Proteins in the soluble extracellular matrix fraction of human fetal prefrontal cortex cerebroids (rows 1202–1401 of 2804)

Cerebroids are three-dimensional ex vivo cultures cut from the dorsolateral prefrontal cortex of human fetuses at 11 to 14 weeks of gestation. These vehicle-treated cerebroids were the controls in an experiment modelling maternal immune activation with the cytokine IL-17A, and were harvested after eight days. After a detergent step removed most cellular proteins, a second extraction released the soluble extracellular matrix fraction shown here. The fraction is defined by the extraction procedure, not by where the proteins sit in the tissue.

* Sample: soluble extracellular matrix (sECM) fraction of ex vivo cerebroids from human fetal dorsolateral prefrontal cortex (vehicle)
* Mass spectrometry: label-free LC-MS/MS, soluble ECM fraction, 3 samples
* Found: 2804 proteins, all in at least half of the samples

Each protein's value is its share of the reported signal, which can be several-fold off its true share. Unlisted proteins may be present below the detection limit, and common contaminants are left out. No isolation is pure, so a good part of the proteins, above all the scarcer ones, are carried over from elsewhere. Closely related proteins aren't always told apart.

rank	symbol	name	share (ppm)	annotated_in
1202	CSK	Tyrosine-protein kinase CSK	44	cytoplasm and cell membrane
1203	COA3	Cytochrome c oxidase assembly factor 3 homolog, mitochondrial	44	mitochondrion
1204	ISLR2	Immunoglobulin superfamily containing leucine-rich repeat protein 2	44	cell membrane
1205	FIS1	Mitochondrial fission 1 protein	44	mitochondrion and peroxisome
1206	SRP9	Signal recognition particle 9 kDa protein	44	cytoplasm
1207	U2SURP	U2 snRNP-associated SURP motif-containing protein	44	nucleus
1208	SMARCD1	SWI/SNF-related matrix-associated actin-dependent regulator of chromatin subfamily D member 1	44	nucleus
1209	GCA	Grancalcin	44	cytoplasm and cytoplasmic granule membrane
1210	ACAA2	3-ketoacyl-CoA thiolase, mitochondrial	43	mitochondrion
1211	RRM1	Ribonucleoside-diphosphate reductase large subunit	43	cytoplasm
1212	KIF1A	Kinesin-like protein KIF1A	43	cytoplasm and cytoskeleton
1213	IST1	IST1 homolog	43	cytoplasmic vesicle and cytoplasm
1214	MLEC	Malectin	43	endoplasmic reticulum
1215	YBX1	Y-box-binding protein 1	43	cytoplasm and nucleus
1216	CELF3	CUGBP Elav-like family member 3	42	nucleus and cytoplasm
1217	RPA2	Replication protein A 32 kDa subunit	42	nucleus and pml body
1218	UBXN1	UBX domain-containing protein 1	42	cytoplasm
1219	CCDC88A	Girdin	42	cell membrane and cytoplasm
1220	UBE2I	SUMO-conjugating enzyme UBC9	42	nucleus and cytoplasm
1221	L7N2F9	V-SNARE coiled-coil homology domain-containing protein	42	
1222	NUP58	Nucleoporin p58/p45	42	nucleus and nuclear pore complex
1223	CRYAB	Alpha-crystallin B chain	42	cytoplasm and nucleus
1224	TARS1	Threonine--tRNA ligase 1, cytoplasmic	42	cytoplasm
1225	LNPK	Endoplasmic reticulum junction formation protein lunapark	42	endoplasmic reticulum
1226	UGDH	UDP-glucose 6-dehydrogenase	42	
1227	SART1	U4/U6.U5 tri-snRNP-associated protein 1	42	nucleus
1228	SMAP1	Stromal membrane-associated protein 1	42	cell membrane
1229	EIF4H	Eukaryotic translation initiation factor 4H	42	cytoplasm and perinuclear region
1230	PSMF1	Proteasome inhibitor PI31 subunit	42	cytoplasm and endoplasmic reticulum
1231	NUMBL	Numb-like protein	42	cytoplasm
1232	ZBTB18	Zinc finger and BTB domain-containing protein 18	42	nucleus
1233	SGPL1	Sphingosine-1-phosphate lyase 1	42	endoplasmic reticulum
1234	SCCPDH	Saccharopine dehydrogenase-like oxidoreductase	42	
1235	PLXNA1	Plexin-A1	41	cell membrane
1236	XPO7	Exportin-7	41	
1237	TMEM33	Transmembrane protein 33	41	endoplasmic reticulum and melanosome
1238	XPR1	Solute carrier family 53 member 1	41	cell membrane
1239	PACS1	Phosphofurin acidic cluster sorting protein 1	41	Golgi
1240	FERMT2	Fermitin family homolog 2	41	cytoplasm and cell cortex
1241	FYN	Tyrosine-protein kinase Fyn	41	cytoplasm and nucleus
1242	GPHN	Gephyrin	41	
1243	SAE1	SUMO-activating enzyme subunit 1	41	nucleus
1244	CSDE1	Cold shock domain-containing protein E1	41	cytoplasm and stress granule
1245	ATP6V1H	V-type proton ATPase subunit H	41	cytoplasmic vesicle and clathrin-coated vesicle membrane
1246	NIPSNAP2	Protein NipSnap homolog 2	41	mitochondrion
1247	RCC1	Regulator of chromosome condensation	41	nucleus and chromosome
1248	ACTL6B	Actin-like protein 6B	41	nucleus
1249	ATP6V1D	V-type proton ATPase subunit D	41	membrane and cytoplasmic vesicle
1250	WNK2	Serine/threonine-protein kinase WNK2	41	cytoplasm and cell membrane
1251	BACC1	BPTF-associated chromatin complex component 1	40	nucleus
1252	PSMB5	Proteasome subunit beta type-5	40	cytoplasm and nucleus
1253	H3-3A	Histone H3.3	40	nucleus and chromosome
1254	CTPS1	CTP synthase 1	40	cytoplasm and cytosol
1255	CRTC1	CREB-regulated transcription coactivator 1	40	cytoplasm and nucleus
1256	SLC25A24	Mitochondrial adenyl nucleotide antiporter SLC25A24	40	mitochondrion
1257	SAP18	Histone deacetylase complex subunit SAP18	40	nucleus and cytoplasm
1258	PON2	Paraoxonase 2, isoform CRA_a	40	
1259	SEC11A	Signal peptidase complex catalytic subunit SEC11A	40	endoplasmic reticulum
1260	COPG2	Coatomer subunit gamma-2	40	cytoplasm and cytosol
1261	ALDH9A1	4-trimethylaminobutyraldehyde dehydrogenase	40	cytoplasm and cytosol
1262	GPS1	COP9 signalosome complex subunit 1	40	cytoplasm and nucleus
1263	CHCHD6	MICOS complex subunit	40	
1264	NCDN	Neurochondrin	40	cytoplasm and cytosol
1265	PSMA5	Proteasome subunit alpha type-5	40	cytoplasm and nucleus
1266	STX4	Syntaxin-4	39	cell membrane and cell projection
1267	DIAPH1	Protein diaphanous homolog 1	39	
1268	AKR1B1	Aldo-keto reductase family 1 member B1	39	cytoplasm
1269	TAGLN2	Transgelin-2	39	
1270	RDH11	Retinol dehydrogenase 11	39	endoplasmic reticulum
1271	NUDC	Nuclear migration protein nudC	39	cytoplasm and cytoskeleton
1272	CLTB	Clathrin light chain B	39	cytoplasmic vesicle membrane and membrane
1273	RBM17	Splicing factor 45	39	nucleus
1274	BAZ1B	Tyrosine-protein kinase BAZ1B	39	nucleus
1275	GPX4	Glutathione peroxidase	39	
1276	NDUFC2	NADH dehydrogenase [ubiquinone] 1 subunit C2	39	mitochondrion
1277	LYPLA2	Acyl-protein thioesterase 2	39	cytoplasm
1278	TUBG1	Tubulin gamma-1 chain	39	cytoplasm and cytoskeleton
1279	EPHA5	EPH receptor A5	39	
1280	NDUFA4	Cytochrome c oxidase subunit NDUFA4	39	mitochondrion
1281	CASK	Peripheral plasma membrane protein CASK	38	nucleus and cytoplasm
1282	RAVER1	Ribonucleoprotein PTB-binding 1	38	
1283	ALDH6A1	Methylmalonate-semialdehyde/malonate-semialdehyde dehydrogenase [acylating], mitochondrial	38	mitochondrion
1284	YTHDF2	YTH domain-containing family protein 2	38	cytoplasm and cytosol
1285	UGP2	UTP--glucose-1-phosphate uridylyltransferase	38	
1286	EIF2S2	Eukaryotic translation initiation factor 2 subunit 2	38	cytoplasm and cytosol
1287	SBF1	Myotubularin-related protein 5	38	cytoplasm and perinuclear region
1288	PABPN1	Polyadenylate-binding protein 2	38	nucleus and cytoplasm
1289	SSR4	Translocon-associated protein subunit delta	38	endoplasmic reticulum
1290	RAB1B	Ras-related protein Rab-1B	38	cytoplasm and membrane
1291	GDAP1L1	Ganglioside-induced differentiation-associated protein 1-like 1	38	
1292	FLOT2	Flotillin-2	38	cell membrane and membrane
1293	DDX42	ATP-dependent RNA helicase DDX42	38	cytoplasm and nucleus
1294	PRMT5	Protein arginine N-methyltransferase 5	37	cytoplasm and nucleus
1295	UBXN6	UBX domain-containing protein 6	37	cytoplasm and cytosol
1296	DCXR	L-xylulose reductase	37	membrane
1297	SNX2	Sorting nexin-2	37	early endosome membrane and cell projection
1298	SNW1	SNW domain-containing protein 1	37	nucleus
1299	PRPH	Peripherin	37	cytoplasm and cytoskeleton
1300	PUM1	Pumilio homolog 1	37	
1301	AKT3	RAC-gamma serine/threonine-protein kinase	37	nucleus and cytoplasm
1302	CXADR	Coxsackievirus and adenovirus receptor	37	cell membrane and basolateral cell membrane
1303	NUP88	Nuclear pore complex protein Nup88	37	nucleus and nuclear pore complex
1304	PDXK	Pyridoxal kinase	37	cytoplasm and cytosol
1305	HSPA12A	Heat shock 70 kDa protein 12A	37	
1306	VPS37B	Vacuolar protein sorting-associated protein 37B	37	late endosome membrane
1307	TIPRL	TIP41-like protein	37	cytoplasm
1308	GOLGA3	Golgin subfamily A member 3	37	cytoplasm and Golgi
1309	TRIM46	Tripartite motif-containing protein 46	37	cell projection and axon
1310	NOMO3	Nodal modulator 3	37	
1311	ADRM1	Proteasomal ubiquitin receptor ADRM1	37	cytoplasm and nucleus
1312	PRPF3	U4/U6 small nuclear ribonucleoprotein Prp3	37	nucleus
1313	BCR	Breakpoint cluster region protein	37	postsynaptic density and cell projection
1314	PHPT1	14 kDa phosphohistidine phosphatase	37	cytoplasm
1315	EPB41L5	Band 4.1-like protein 5	36	cytoplasm and cell junction
1316	VAPB	Vesicle-associated membrane protein-associated protein B/C	36	endoplasmic reticulum
1317	ATP2B4	Plasma membrane calcium-transporting ATPase 4	36	cell membrane and cell projection
1318	NPEPPS	Puromycin-sensitive aminopeptidase	36	cytoplasm and cytosol
1319	TLE5	TLE family member 5	36	nucleus
1320	COPZ1	Coatomer subunit zeta-1	36	
1321	CGGBP1	CGG triplet repeat-binding protein 1	36	nucleus
1322	DNAJA3	DnaJ homolog subfamily A member 3, mitochondrial	36	mitochondrion and cytoplasm
1323	FAF2	FAS-associated factor 2	36	cytoplasm and lipid droplet
1324	ZNF207	BUB3-interacting and GLEBS motif-containing protein ZNF207	36	
1325	GNAI3	Guanine nucleotide-binding protein G(i) subunit alpha-3	36	cytoplasm and cell membrane
1326	TIMM13	Mitochondrial import inner membrane translocase subunit Tim13	36	mitochondrion
1327	RAPH1	Ras association (RalGDS/AF-6) and pleckstrin homology domains 1, isoform CRA_b	36	
1328	EIF3J	Eukaryotic translation initiation factor 3 subunit J	36	cytoplasm
1329	ZNF638	Zinc finger protein 638	36	nucleus
1330	GDI2	Rab GDP dissociation inhibitor beta	36	cytoplasm and membrane
1331	SF3B5	Splicing factor 3B subunit 5	36	nucleus
1332	SCAF8	Protein SCAF8	36	
1333	GFPT1	Glutamine--fructose-6-phosphate aminotransferase [isomerizing] 1	35	
1334	SKIC8	Superkiller complex protein 8	35	nucleus and cytoplasm
1335	DAZAP1	DAZ-associated protein 1	35	cytoplasm and nucleus
1336	JUP	Junction plakoglobin	35	cell junction and adherens junction
1337	PPM1E	Protein phosphatase 1E	35	nucleus and cytoplasm
1338	GCN1	Stalled ribosome sensor GCN1	35	cytoplasm
1339	NXN	Nucleoredoxin	35	cytoplasm and cytosol
1340	CHMP4B	Charged multivesicular body protein 4b	35	cytoplasm and cytosol
1341	GNL1	Guanine nucleotide-binding protein-like 1	35	
1342	H3C15	Histone H3.2	35	nucleus and chromosome
1343	NUP205	Nuclear pore complex protein Nup205	35	nucleus and nuclear pore complex
1344	NCAN	Neurocan core protein	35	secreted
1345	SEH1L	Nucleoporin SEH1	35	chromosome and centromere
1346	PRPSAP2	Phosphoribosyl pyrophosphate synthase-associated protein 2	35	
1347	TIMM44	Mitochondrial import inner membrane translocase subunit TIM44	34	mitochondrion
1348	LBR	Delta(14)-sterol reductase LBR	34	nucleus and endoplasmic reticulum
1349	FKBP1A	Peptidyl-prolyl cis-trans isomerase FKBP1A	34	cytoplasm and cytosol
1350	RCOR2	REST corepressor 2	34	nucleus
1351	NSDHL	Sterol-4-alpha-carboxylate 3-dehydrogenase, decarboxylating	34	endoplasmic reticulum and lipid droplet
1352	CMAS	N-acylneuraminate cytidylyltransferase	34	nucleus
1353	PLIN3	Perilipin-3	34	lipid droplet and endosome membrane
1354	TBCA	Tubulin-specific chaperone A	34	cytoplasm and cytoskeleton
1355	DDAH1	N(G),N(G)-dimethylarginine dimethylaminohydrolase 1	34	
1356	BCAP31	B-cell receptor-associated protein 31	34	endoplasmic reticulum
1357	TBCD	Tubulin-specific chaperone D	34	
1358	AHCYL2	Adenosylhomocysteinase 3	34	cytoplasm and microsome
1359	GPD1L	Glycerol-3-phosphate dehydrogenase 1-like protein	34	cytoplasm
1360	HPCAL1	Hippocalcin-like protein 1	34	membrane
1361	MTX2	Metaxin-2	34	mitochondrion
1362	CYB5A	Cytochrome b5	34	endoplasmic reticulum and microsome membrane
1363	MYBBP1A	Myb-binding protein 1A	33	cytoplasm and nucleus
1364	ANP32A	Acidic leucine-rich nuclear phosphoprotein 32 family member A	33	nucleus and cytoplasm
1365	VPS26B	Vacuolar protein sorting-associated protein 26B	33	cytoplasm and membrane
1366	HSPA4L	Heat shock 70 kDa protein 4L	33	cytoplasm and nucleus
1367	DECR1	2,4-dienoyl-CoA reductase [(3E)-enoyl-CoA-producing], mitochondrial	33	mitochondrion
1368	TMX1	Thioredoxin-related transmembrane protein 1	33	endoplasmic reticulum and mitochondrion
1369	NUCB1	Nucleobindin-1	33	Golgi and cytoplasm
1370	PSME3	Proteasome activator complex subunit 3	33	nucleus and cytoplasm
1371	LRRC57	Leucine-rich repeat-containing protein 57	33	membrane
1372	SNCB	Beta-synuclein	33	cytoplasm
1373	ANP32E	Acidic leucine-rich nuclear phosphoprotein 32 family member E	33	cytoplasm and nucleus
1374	NME1	Nucleoside diphosphate kinase A	33	cytoplasm and nucleus
1375	ECH1	Delta(3,5)-Delta(2,4)-dienoyl-CoA isomerase, mitochondrial	33	mitochondrion and peroxisome
1376	XPOT	Exportin-T	33	nucleus and cytoplasm
1377	AGPAT1	1-acyl-sn-glycerol-3-phosphate acyltransferase alpha	33	endoplasmic reticulum
1378	RAB5B	Ras-related protein Rab-5B	32	cell membrane and early endosome membrane
1379	MOB1B	MOB kinase activator 1B	32	cytoplasm and nucleus
1380	GTPBP1	GTP-binding protein 1	32	cytoplasm
1381	NIPSNAP3A	Protein NipSnap homolog 3A	32	cytoplasm and cytosol
1382	NUP153	Nuclear pore complex protein Nup153	32	nucleus and nuclear pore complex
1383	CFL2	Cofilin-2	32	nucleus and cytoplasm
1384	SNX4	Sorting nexin-4	32	early endosome membrane
1385	CAMSAP3	Calmodulin-regulated spectrin-associated protein 3	32	cytoplasm and cytoskeleton
1386	TSC1	Hamartin	32	lysosome and cytoplasm
1387	LAMP2	Lysosome-associated membrane glycoprotein 2	32	lysosome and endosome membrane
1388	ADD3	Gamma-adducin	32	cytoplasm and cytoskeleton
1389	ACTR1B	Beta-centractin	32	cytoplasm and cytoskeleton
1390	RAB6B	Ras-related protein Rab-6B	32	Golgi and endoplasmic reticulum
1391	IARS1	Isoleucine--tRNA ligase, cytoplasmic	32	cytoplasm and cytosol
1392	CNDP2	Cytosolic non-specific dipeptidase	32	cytoplasm
1393	AKAP9	A-kinase anchor protein 9	32	Golgi and cytoplasm
1394	EMD	Emerin	32	nucleus
1395	RAB8A	Ras-related protein Rab-8A	32	cell membrane and Golgi
1396	USP9X	Ubiquitin carboxyl-terminal hydrolase 9X	31	cytoplasm and cytosol
1397	NUTF2	Nuclear transport factor 2	31	cytoplasm and cytosol
1398	RCOR1	REST corepressor 1	31	nucleus
1399	RMDN3	Regulator of microtubule dynamics protein 3	31	mitochondrion and cytoplasm
1400	PSMA1	Proteasome subunit alpha type-1	31	cytoplasm and nucleus
1401	JPT1	Jupiter microtubule associated homolog 1	31	nucleus and cytoplasm